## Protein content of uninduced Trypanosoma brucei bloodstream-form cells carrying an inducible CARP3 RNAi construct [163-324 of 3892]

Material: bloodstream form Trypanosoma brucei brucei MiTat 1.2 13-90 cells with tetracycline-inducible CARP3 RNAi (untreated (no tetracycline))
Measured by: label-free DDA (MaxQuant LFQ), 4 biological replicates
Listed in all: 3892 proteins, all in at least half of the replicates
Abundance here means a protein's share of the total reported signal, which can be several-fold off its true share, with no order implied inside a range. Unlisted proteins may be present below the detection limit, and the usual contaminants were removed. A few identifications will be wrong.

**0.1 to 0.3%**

| symbol | protein name |
| --- | --- |
| Tb927.1.2670 | paralyzed flagella 16 |
| Tb927.10.1100 | 60S ribosomal protein L9, putative |
| Tb927.10.1510 | CCR4-NOT transcription complex subunit 1 |
| Tb927.10.2020 | hexokinase |
| Tb927.10.3380 | 60S acidic ribosomal protein P2, putative |
| Tb927.11.15910 | iron superoxide dismutase |
| Tb927.11.6300 | 40S ribosomal protein S5, putative |
| Tb927.3.1380 | ATP synthase subunit beta, mitochondrial |
| Tb927.5.360 | 75 kDa invariant surface glycoprotein |
| Tb927.6.720 | 40S ribosomal protein L14, putative |
| Tb927.7.1300 | protein disulfide isomerase, putative |
| Tb927.7.3220 | ChaC-like protein, putative |
| Tb927.7.4770 | cyclophilin-type peptidyl-prolyl cis-trans isomerase, putative |
| Tb927.8.1550 | paraflagellar rod component, putative |

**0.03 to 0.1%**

| symbol | description |
| --- | --- |
| ENCR | Putative enoyl-CoA reductase |
| FAZ1 | Flagellar attachment zone protein 1 |
| GSK3 | Glycogen synthase kinase 3 |
| Tb10.v4.0168 | variant surface glycoprotein (VSG, pseudogene), putative |
| Tb11.v5.0713 | Retrotransposon hot spot protein 6 (RHS6), putative |
| Tb927.1.2100 | Calpain-like protein 1.1 |
| Tb927.1.3950 | alanine aminotransferase |
| Tb927.1.4310 | Flagellum attachment zone protein 2 |
| Tb927.1.4720 | SET domain containing protein, putative |
| Tb927.10.10390 | trypanothione reductase |
| Tb927.10.1090 | 40S ribosomal protein S23, putative |
| Tb927.10.11390 | 60S ribosomal protein L6, putative |
| Tb927.10.12700 | pyruvate dehydrogenase E1 alpha subunit, putative |
| Tb927.10.13790 | hypothetical protein, conserved |
| Tb927.10.14150 | nuclear segregation protein, putative |
| Tb927.10.14490 | hypothetical protein, conserved |
| Tb927.10.14500 | hypothetical protein, conserved |
| Tb927.10.14550 | ATP-dependent RNA helicase HEL67 |
| Tb927.10.14840 | Mitochondrial ADP/ATP carrier protein 5a |
| Tb927.10.14980 | intraflagellar transport protein 52 |
| Tb927.10.1560 | Nucleolar protein 91 |
| Tb927.10.190 | 40S ribosomal protein S6, putative |
| Tb927.10.2370 | Lupus La protein homolog, putative |
| Tb927.10.2440 | Metacaspase-4 |
| Tb927.10.3260 | Long-chain-fatty-acid--CoA ligase 5 (EC 6.2.1.3) (Long-chain acyl-CoA synthetase 5) (LACS 5), putative |
| Tb927.10.3660 | aspartate aminotransferase |
| Tb927.10.4120 | 60S ribosomal protein L30 |
| Tb927.10.4180 | TFIIF-stimulated CTD phosphatase, putative |
| Tb927.10.450 | Component of motile flagella 62 |
| Tb927.10.540 | ATP-dependent RNA helicase SUB2, putative |
| Tb927.10.5480 | 60S ribosomal protein L24, putative |
| Tb927.10.7230 | Flagellar Member 1 |
| Tb927.10.7340 | 40S ribosomal protein S24E, putative |
| Tb927.10.7410 | succinyl-CoA ligase |
| Tb927.10.8020 | prolyl endopeptidase |
| Tb927.10.8430 | 40S ribosomal protein S12, putative |
| Tb927.10.8440 | glucose transporter 1B |
| Tb927.10.9190 | isoleucyl-tRNA synthetase, putative |
| Tb927.11.11010 | hypothetical protein, conserved |
| Tb927.11.11250 | cytosolic malate dehydrogenase |
| Tb927.11.11520 | glycosomal membrane protein |
| Tb927.11.11690 | Vacuolar proton pump subunit B, putative |
| Tb927.11.11830 | 40S ribosomal protein S17, putative |
| Tb927.11.11980 | cytoskeleton-associated protein 15 |
| Tb927.11.14090 | Double RNA binding domain protein 18 |
| Tb927.11.14190 | Staphylococcal nuclease homologue/Tudor domain containing protein, putative |
| Tb927.11.1430 | Component of motile flagella 2 |
| Tb927.11.15900 | 60S ribosomal protein L27, putative |
| Tb927.11.16760 | T-complex protein 1, alpha subunit, putative |
| Tb927.11.1840 | Uncharacterized protein |
| Tb927.11.1980 | zinc finger protein family member, putative |
| Tb927.11.2750 | Present in the outer mitochondrial membrane proteome 12 |
| Tb927.11.3240 | T-complex protein 1, zeta subunit, putative |
| Tb927.11.3730 | leucyl-tRNA synthetase, putative |
| Tb927.11.4460 | ALBA-Domain Protein |
| Tb927.11.4820 | 60S ribosomal protein L17, putative |
| Tb927.11.6440 | hypothetical protein, conserved |
| Tb927.11.6460 | hypothetical protein, conserved |
| Tb927.11.720 | Uncharacterized protein |
| Tb927.11.7560 | Component of motile flagella 15 |
| Tb927.11.7685 | ribosomal protein S10p/S20 |
| Tb927.11.9640 | glycyl-tRNA synthetase, putative |
| Tb927.11.9700 | transcription factor BTF3, putative |
| Tb927.11.9730 | 60S ribosomal protein L34, putative |
| Tb927.2.100 | retrotransposon hot spot protein 1 (RHS1), putative |
| Tb927.2.1810 | chromatin-remodeling complex atpase chain iswi |
| Tb927.2.340 | retrotransposon hot spot protein 4 (RHS4), putative |
| Tb927.2.4370 | trypanothione synthetase |
| Tb927.2.4710 | RNA-binding protein, putative |
| Tb927.2.5060 | GTP binding protein, putative |
| Tb927.3.1010 | hypothetical protein, conserved |
| Tb927.3.2810 | hypothetical protein, conserved |
| Tb927.3.4070 | Pyruvate transporter, putative |
| Tb927.3.4360 | 40S ribosomal protein S15A, putative |
| Tb927.3.5180 | ADF/Cofilin |
| Tb927.3.5530 | Tb-292 membrane associated protein |
| Tb927.4.1080 | V-type ATPase, A subunit, putative |
| Tb927.4.1100 | ribosomal protein L21E (60S), putative |
| Tb927.4.2180 | 60S ribosomal protein L35a, putative |
| Tb927.5.1090 | threonyl-tRNA synthetase, putative |
| Tb927.5.1160 | Degradation arginine-rich protein for mis-folding, putative |
| Tb927.5.1210 | short-chain dehydrogenase, putative |
| Tb927.5.2570 | eukaryotic translation initiation factor 3 subunit b |
| Tb927.5.3400 | calcium-translocating P-type ATPase |
| Tb927.5.3800 | glutamine hydrolysing (not ammonia-dependent) carbomoyl phosphate synthase, putative |
| Tb927.5.4500 | ras-like small GTPase, putative |
| Tb927.5.800 | casein kinase I, isoform 2 |
| Tb927.5.900 | oligosaccharyl transferase subunit, putative |
| Tb927.6.2790 | L-threonine 3-dehydrogenase |
| Tb927.6.3500 | endosomal trafficking protein RME-8, putative |
| Tb927.6.3650 | ADP-ribosylation factor-like protein 3C, putative |
| Tb927.6.3840 | reticulon domain protein |
| Tb927.6.400 | peptidase M20/M25/M40, putative |
| Tb927.6.4140 | paraflagellar rod component, putative |
| Tb927.6.4480 | valyl-tRNA synthetase, putative |
| Tb927.6.4590 | glutamyl-tRNA synthetase, putative |
| Tb927.6.4670 | MORN repeat-containing protein 1 |
| Tb927.6.4920 | S-adenosylmethionine synthetase |
| Tb927.6.4980 | 40S ribosomal protein S14 |
| Tb927.6.630 | hypothetical protein, conserved |
| Tb927.6.990 | cysteine peptidase, Clan CA, family C1, Cathepsin L-like |
| Tb927.7.1110 | asparagine synthetase a, putative |
| Tb927.7.1130 | trypanothione/tryparedoxin dependent peroxidase 2 |
| Tb927.7.2240 | hypothetical protein, conserved |
| Tb927.7.2980 | Nitroreductase family, putative |
| Tb927.7.3440 | I/6 autoantigen |
| Tb927.7.4070 | cysteine peptidase, Clan CA, family C2, putative |
| Tb927.7.4480 | adenosine 5-monophosphoramidase, putative |
| Tb927.7.4500 | PX domain containing protein, putative |
| Tb927.7.4700 | WD domain, G-beta repeat, putative |
| Tb927.7.5020 | 60S ribosomal protein L19, putative |
| Tb927.7.6090 | eukaryotic translation initiation factor 3 subunit a |
| Tb927.7.7430 | ATP synthase F1, alpha subunit |
| Tb927.7.7460 | hypothetical protein, conserved |
| Tb927.8.1340 | 60S ribosomal protein L7a, putative |
| Tb927.8.1600 | lysyl-tRNA synthetase, putative |
| Tb927.8.2640 | ubiquitin-activating enzyme E1, putative |
| Tb927.8.3070 | hypothetical protein, conserved |
| Tb927.8.3250 | dynein heavy chain, putative |
| Tb927.8.4780 | Flagellar Member 3 |
| Tb927.8.6110 | 3-hydroxy-3-methylglutaryl-CoA synthase, putative |
| Tb927.8.6160 | 40S ribosomal protein S8, putative |
| Tb927.8.6240 | STOP axonemal protein |
| Tb927.8.6390 | lysophospholipase, putative |
| Tb927.8.7100 | acetyl-CoA carboxylase |
| Tb927.8.890 | Ras-related protein Rab1A |
| Tb927.9.10100 | SET domain-containing protein, putative |
| Tb927.9.10230 | Co-chaperone protein P23 |
| Tb927.9.11410 | 60S ribosomal protein L23, putative |
| Tb927.9.11490 | 60S ribosomal protein L29 |
| Tb927.9.11540 | hypothetical protein, conserved |
| Tb927.9.12110 | 6-phosphogluconate dehydrogenase, decarboxylating |
| Tb927.9.12240 | 60S ribosomal subunit protein L31, putative |
| Tb927.9.12510 | ATP-dependent DEAD/H RNA helicase, putative |
| Tb927.9.13070 | Heat shock factor binding 1 domain-containing protein |
| Tb927.9.13740 | ADP-ribosylation factor, putative |
| Tb927.9.14000 | 60S ribosomal protein L12, putative |
| Tb927.9.15190 | ribosomal protein L15, putative |
| Tb927.9.15420 | 60S ribosomal protein L32 |
| Tb927.9.4210 | fatty acyl CoA synthetase 3 |
| Tb927.9.5040 | cAMP-specific phosphodiesterase |
| Tb927.9.5690 | 60S acidic ribosomal protein, putative |
| Tb927.9.6560 | NAK family pseudokinase, putative |
| Tb927.9.7110 | GRAM domain containing protein, putative |
| Tb927.9.7770 | spermidine synthase |
| Tb927.9.8130 | nascent polypeptide associated complex subunit, putative |
| Tb927.9.8420 | QM-like protein |
| Tb927.9.9860 | 170 kDa glucose-regulated protein, putative |